Cofilin-1 (Cfl1) in Cricetulus griseus

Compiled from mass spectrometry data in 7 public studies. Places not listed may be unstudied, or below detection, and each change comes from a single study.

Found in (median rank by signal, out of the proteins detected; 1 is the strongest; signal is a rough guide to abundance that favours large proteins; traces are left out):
• CHO cells	no. 9 of 1100 (1 study)
• CHO-K1 cells	no. 26 of 3000 (5 studies, 1 to 160)
• CHO-K1GS cells	no. 260 of 4700 (1 study)

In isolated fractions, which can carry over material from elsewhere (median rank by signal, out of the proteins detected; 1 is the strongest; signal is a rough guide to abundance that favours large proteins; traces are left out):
• CHO cells, culture medium	no. 7 of 1400 (1 study)
• CHO-K1 cells, microvesicles	no. 23 of 300 (1 study)
• CHO-K1 cells, extracellular vesicles	no. 55 of 280 (1 study)